== Bos taurus USE1 (Vesicle transport protein USE1) [F6QDZ3] ==

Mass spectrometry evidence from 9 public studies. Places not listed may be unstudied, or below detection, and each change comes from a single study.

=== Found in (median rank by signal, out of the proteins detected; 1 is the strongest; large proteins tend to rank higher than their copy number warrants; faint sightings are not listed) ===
* 8-12 cell embryo [no. 770 of 1600 (1 study)]
* 4-6 cell embryo [no. 860 of 1600 (1 study)]
* testis [no. 1600 of 4400 (1 study)]
* embryo [no. 1000 of 1700 (1 study)]
* submandibular gland [no. 1600 of 3100 (1 study)]
* kidney [no. 2700 of 5200 (1 study)]
* granulosa cells [no. 2400 of 4100 (1 study)]
* anterior pituitary [no. 2300 of 3800 (1 study)]
* myoblasts [no. 2700 of 4800 (1 study)]
* arcuate nucleus [no. 2700 of 4300 (1 study)]